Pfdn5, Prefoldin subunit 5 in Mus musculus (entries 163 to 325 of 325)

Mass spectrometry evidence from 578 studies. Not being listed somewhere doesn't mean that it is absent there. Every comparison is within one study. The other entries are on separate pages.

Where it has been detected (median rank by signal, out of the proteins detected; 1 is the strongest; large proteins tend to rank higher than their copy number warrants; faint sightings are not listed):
intestinal organoids | #1900 of 4600 (3 studies, 1600 to 2500)
forearm bone | #2300 of 6400 (1 study)
bone marrow neutrophils | #1800 of 3700 (2 studies, 1400 to 2100)
brown adipose tissue | #2200 of 6000 (3 studies, 1900 to 3100)
lung tumor | #2000 of 5000 (2 studies, 1800 to 2300)
right ventricle | #2000 of 4900 (3 studies, 1800 to 2300)
microglia | #2200 of 5600 (6 studies, 1100 to 3300)
liver sinusoidal endothelial cells | #2300 of 6500 (1 study)
primary myoblasts | #2100 of 5000 (2 studies, 1700 to 2400)
lymph node T cells | #2400 of 7000 (1 study)
epididymal white adipose tissue | #2100 of 5500 (4 studies, 990 to 2900)
muscle satellite cells | #1500 of 2700 (1 study)
cortico-hippocampal neurons | #1800 of 3800 (1 study)
reprogrammed hepatocytes | #1800 of 3800 (1 study)
MIN6 cells | #1600 of 3000 (1 study)
pancreas | #2500 of 7000 (3 studies, 1800 to 3300)
spleen T cells | #1700 of 3300 (1 study)
Th2 cells | #2600 of 7200 (2 studies, 920 to 4200)
kidney | #2300 of 5800 (18 studies, middle half 2000 to 3000)
activated splenocytes | #2200 of 5000 (1 study)
alveolar macrophages | #1900 of 4000 (1 study)
hippocampal CA pyramidal cell layer | #1900 of 3800 (1 study)
pelvis | #2400 of 6100 (1 study)
subcutaneous white adipose tissue | #2600 of 7100 (2 studies, 2200 to 2900)
retina | #2100 of 4500 (6 studies, 1400 to 3100)
natural killer cells | #2100 of 4600 (2 studies, 940 to 3200)
immortalized bone marrow-derived macrophages | #2100 of 4400 (5 studies, 1100 to 2900)
jejunum | #2300 of 5400 (3 studies, 1500 to 2800)
RAW264.7 cells | #2200 of 5100 (2 studies, 1800 to 2600)
spinal cord stem cell cultures | #2200 of 4900 (1 study)
Hoxb8-FL cells | #1600 of 2600 (1 study)
motor cortex | #1400 of 2100 (1 study)
peritoneal mast cells | #2200 of 4700 (1 study)
testis | #2600 of 6600 (6 studies, 1800 to 5100)
peritoneal exudate cells | #2200 of 4700 (1 study)
bone marrow-derived macrophages (Mus musculus with Mycobacterium avium) | #1500 of 2100 (1 study)
CLU177 cells | #2100 of 4100 (1 study)
dentate gyrus granule cell layer | #2000 of 3700 (1 study)
left ventricle | #2300 of 4900 (4 studies, 1600 to 2400)
right atrium | #2400 of 5500 (1 study)
hepatocytes | #2800 of 7600 (3 studies, 970 to 4600)
liver | #2400 of 5500 (51 studies, middle half 2100 to 3100)
synovial fluid cells | #1900 of 3100 (1 study)
large intestine | #2800 of 7300 (1 study)
left atrium | #2500 of 5500 (1 study)
ML-1 cells | #2800 of 7000 (1 study)
mIMCD3 cells | #2500 of 5400 (1 study)
IMG microglial cells | #3100 of 8100 (1 study)
heart infarct border zone | #1900 of 2900 (1 study)
colon epithelial cells | #2600 of 5800 (4 studies, 1200 to 3000)
sublingual gland | #2200 of 3900 (1 study)
dorsal root ganglion | #3100 of 7900 (3 studies, 2900 to 3700)
primary neurons | #3400 of 9200 (1 study)
T-cell blasts | #2300 of 4100 (1 study)
late 2-cell embryo | #2600 of 5200 (2 studies, 2300 to 2900)
germinal vesicle oocytes | #2200 of 3800 (2 studies, 670 to 3700)
NSC-34 cells | #2900 of 6300 (1 study)
osteoclasts | #2100 of 3400 (1 study)
forebrain | #2500 of 4700 (2 studies, 1100 to 3800)
cortical thymic epithelial cells | #2000 of 2900 (1 study)
cortical GFP-negative cells | #2500 of 4700 (1 study)
thalamus | #3500 of 8800 (1 study)
bone marrow inflammatory monocytes | #3000 of 6700 (1 study)
glomerulus | #3000 of 6300 (3 studies, 2500 to 3700)
alveolar type 2 cells | #2300 of 3700 (1 study)
diaphragm | #2900 of 6100 (1 study)
B cells | #3100 of 6800 (2 studies, 2700 to 3500)
submandibular gland | #2400 of 3900 (1 study)
brain endothelial cells | #2900 of 5500 (3 studies, 2600 to 3500)
bone marrow monocytes | #2500 of 4100 (1 study)
glomeruli | #3800 of 9700 (1 study)
lung neutrophils | #2400 of 3800 (1 study)
Y1 cells | #2300 of 3400 (1 study)
corpus callosum | #2800 of 5100 (2 studies, 1900 to 3700)
lung adenocarcinoma cells | #3000 of 5500 (1 study)
calvaria | #2700 of 4600 (1 study)
gonadal adipose tissue | #3300 of 6400 (1 study)
splenic red pulp macrophages | #3300 of 6400 (1 study)
thoracic aorta | #3800 of 7900 (1 study)
ileum | #3400 of 6100 (1 study)
sciatic nerve | #3300 of 5800 (4 studies, 1400 to 4700)
cecum | #2800 of 4200 (1 study)
distal colon | #3400 of 6000 (1 study)
MH22a cells | #3500 of 6300 (1 study)
proximal colon | #3400 of 5900 (1 study)
hematopoietic stem cells | #3300 of 5100 (2 studies, 520 to 6000)
N9 microglia | #3700 of 6300 (1 study)
spleen B cells | #3600 of 5900 (2 studies, 2700 to 4500)
intestinal epithelial cells | #4000 of 7300 (1 study)
muscle stem cells | #4100 of 6900 (1 study)
cultured microglia | #4300 of 7000 (1 study)
blood myeloid cells | #4100 of 6000 (1 study)
mammary xenograft tumor (Homo sapiens with Mus musculus) | #4800 of 8100 (1 study)
cortical astrocytes | #4400 of 6500 (1 study)
spinal cord macrophages | #5500 of 8400 (1 study)

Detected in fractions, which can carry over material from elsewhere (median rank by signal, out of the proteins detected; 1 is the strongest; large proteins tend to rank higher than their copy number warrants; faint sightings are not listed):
cortical neuron neurites, neurites | #320 of 4500 (1 study)
brain, peptide fraction (molecular weight cut-off filtrate) | #180 of 680 (1 study)
cortical neuron soma, soma | #580 of 5800 (1 study)
embryonic stem cells, chromatin | #880 of 7900 (1 study)
bone marrow, cytoplasm | #860 of 7300 (1 study)
mesothelial cells, cytosol | #660 of 4200 (1 study)
astrocytes, culture medium | #720 of 3400 (1 study)
cancer-associated fibroblasts, culture medium | #760 of 3400 (1 study)
embryonic stem cells, cytosol | #900 of 3300 (1 study)
E0771 LM2 cells, plasma membrane | #910 of 3300 (1 study)
embryonic stem cells, nucleus | #1000 of 4200 (1 study)
gonadal white adipocytes, culture medium | #1300 of 6900 (1 study)
small intestinal epithelial cells, cytosol | #1200 of 4900 (1 study)
MH-S cells, extracellular vesicles | #1100 of 4300 (1 study)
kidney, nuclear extract | #1500 of 7200 (1 study)
bone marrow neutrophils, neutrophil extracellular traps (Mus musculus with SFTS virus) | #1200 of 4200 (1 study)
lung, nuclear extract | #1600 of 7400 (1 study)
hippocampus, cytosol | #2000 of 7800 (1 study)
cerebral cortex, cytosol | #2100 of 8200 (1 study)

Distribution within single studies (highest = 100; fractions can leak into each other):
left ventricle 100, right ventricle 78, right atrium 45, left atrium 43
skeletal muscle 100, muscle-tendon junction 96, tendon 48
BV-2 cells 100, microglia 19, cultured microglia 10
brain 100, kidney 69, liver 55
brain 100, skeletal muscle 99, kidney 97, heart 77, down to spleen 23
dorsal root ganglion 100, dorsal spinal cord 35, sciatic nerve 33
fractions of neural stem cells: cytosol 100, whole 69, nucleus 18

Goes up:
3T3-L1 adipocytes differentiated in culture | Lactobacillus reuteri lysate vs untreated, day 8 of differentiation | 1.7-fold (n=4)
primary B cells from mouse lymph nodes | activated vs naive | 2.6-fold (n=3)
B cells purified from lymph nodes of adult C57BL/6 mice | anti-CD40 + IL-4 (40 h) vs naive | 2.8-fold (n=3)
B cells purified from lymph nodes of adult C57BL/6 mice | anti-IgM (40 h) vs naive | 3.6-fold (n=3)
B cells purified from lymph nodes of adult C57BL/6 mice | anti-IgM + anti-CD40 (40 h) vs naive | 4-fold (n=3)
B cells purified from lymph nodes of adult C57BL/6 mice | anti-IgM + anti-CD40 + IL-4 (40 h) vs naive | 4.1-fold (n=3)
B cells purified from lymph nodes of adult C57BL/6 mice | anti-IgM + IL-4 (40 h) vs naive | 3.8-fold (n=3)
cochleae of male BALB/c mice vs cochleae of adult male BALB/c mice | neonatal vs normal-hearing adult | 3.1-fold (n=3)
cultured early preimplantation embryos of mice | cycloheximide (12 h) vs untreated (12 h) | 1.7-fold (n=2)
medium conditioned for 24 h by gonadal white adipose tissue adipocytes from high-fat-diet-fed mice | medium from Atg7 knockout adipocytes vs medium from wild type adipocytes, both on high-fat diet | 1.6-fold (n=4)
kidney of male mice | ischemia-reperfusion injury vs sham, both on methionine-deprived diet | 1.6-fold (n=3)
mouse NIH-3T3 fibroblasts | valinomycin vs vehicle | 1.7-fold (n=3)

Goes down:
B cells purified from lymph nodes of adult C57BL/6 mice | anti-CD40 (40 h) vs naive | 2.4-fold (n=3)
blastocysts from C57BL/6J female x PWK/PhJ male mice, cultured in vitro from 8-cell embryos vs full-grown oocytes of C57BL/6J female mice | blastocyst vs full-grown oocyte | 3.2-fold (n=2)
EpCAM+ colonic epithelial cells sorted from distal colon of C57BL/6 mice | wild-type C. rodentium-attached cells (6 dpi) vs uninfected | 1.5-fold (n=3)
EpCAM+ colonic epithelial cells sorted from distal colon of C57BL/6 mice | CRM12 C. rodentium-attached cells (6 dpi) vs uninfected | 1.7-fold (n=3)
EpCAM+ colonic epithelial cells sorted from distal colon of C57BL/6 mice | C. rodentium-attached vs non-attached cells, wild-type infection at 6 dpi | 1.7-fold (n=3)
EpCAM+ colonic epithelial cells sorted from distal colon of C57BL/6 mice | C. rodentium-attached vs non-attached cells, CRM12 infection at 6 dpi | 1.7-fold (n=3)
mouse EPP2 pancreatic cancer cells with doxycycline-induced Cas9 | Elp3 knockout vs control, both DMSO | 1.5-fold (n=5)
neutrophils differentiated from mouse Hoxb8 cells for 4 days vs mouse Hoxb8 cell-derived progenitors, before differentiation | day 4 neutrophils vs day 0 progenitors, control cells | 1.6-fold (n=3)
oocyte-like cells (mini-oocytes) induced in culture from mouse embryonic stem cells vs fully grown oocytes collected from ovaries of mice | 4F mini-oocytes (day 21) vs in vivo fully grown oocytes | 1.5-fold (n=3)
oocyte-like cells (mini-oocytes) induced in culture from mouse embryonic stem cells vs fully grown oocytes collected from ovaries of mice | 8F mini-oocytes (day 21) vs in vivo fully grown oocytes | 1.7-fold (n=3)
primary hepatocytes isolated from liver of adult male C57BL/6NTac mice and 2D-cultured vs liver of adult male C57BL/6NTac mice | 24 h 2D culture of primary hepatocytes vs whole liver | 1.9-fold (n=8)

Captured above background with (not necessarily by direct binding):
affinity pull-downs from cultured mouse cells | TUBA4A pull-down vs GFP alone | quantified only in TUBA4A bait (n=8)

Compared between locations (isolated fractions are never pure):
extracellular vesicles from mouse 4T1 breast cancer cells | MoVes vs large EVs | 2.3-fold lower (n=3)
Mus musculus | brain capillary fraction vs whole brain lysate | 3.9-fold lower (n=4)
Mus musculus | isolated brain endothelial cells vs full brain tissue | 3-fold lower (n=4)
Mus musculus | dorsal spinal cord vs dorsal root ganglia | 2.5-fold lower (n=6)
Mus musculus | hippocampus vs cerebral cortex | 1.5-fold lower (n=16)
Mus musculus | kidney vs brain | 1.5-fold lower (n=2)
Mus musculus nuclear extract | kidney vs liver, ZT4 | 2.8-fold higher (n=3)
Mus musculus nuclear extract | kidney vs liver, ZT7 | 2.1-fold higher (n=3)
heart tissue of mice | left atrium vs left ventricle | 2.3-fold lower (n=3)
Mus musculus | liver vs brain | 1.8-fold lower (n=2)
Mus musculus nuclear extract | lung vs liver, ZT7 | 2.8-fold higher (n=3)
mouse neural stem cells | nucleus vs whole cell input | 3.9-fold lower (n=4)
mouse neural stem cells | nucleus vs cytosol | 5.9-fold lower (n=4)
heart tissue of mice | right atrium vs right ventricle | 1.7-fold lower (n=3)
Mus musculus | epithelial cell-enriched fraction vs whole jejunum tissue | 1.7-fold lower (n=9)
soleus muscle of mice, dissected into parts | tendon vs central muscle | 2.1-fold lower (n=4)
soleus muscle of mice, dissected into parts | tendon vs muscle-tendon junction | 2-fold lower (n=4)

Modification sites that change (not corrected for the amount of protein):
Y90 phosphotyrosine (Q9WU28): mouse NMuMG mammary epithelial cells stably expressing the indicated construct | Fgfr2 lacking exon 18 vs full-length Fgfr2 | 2.1-fold higher (n=3)